TGGT1_286590, Microtubule associated protein SPM2, Toxoplasma gondii

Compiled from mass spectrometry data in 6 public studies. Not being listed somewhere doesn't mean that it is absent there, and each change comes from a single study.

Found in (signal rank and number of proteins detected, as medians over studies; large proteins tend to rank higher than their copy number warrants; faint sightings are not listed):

* tachyzoites	no. 670 of 4400 (3 studies, 490 to 730)
* cultured cells	no. 610 of 2600 (1 study)

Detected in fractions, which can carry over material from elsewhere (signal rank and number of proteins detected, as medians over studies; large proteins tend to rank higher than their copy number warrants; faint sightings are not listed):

* tachyzoites, cytoskeleton	no. 200 of 980 (1 study)

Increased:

* cultured human cells; Toxoplasma gondii infection vs uninfected: quantified only in infected (n=6)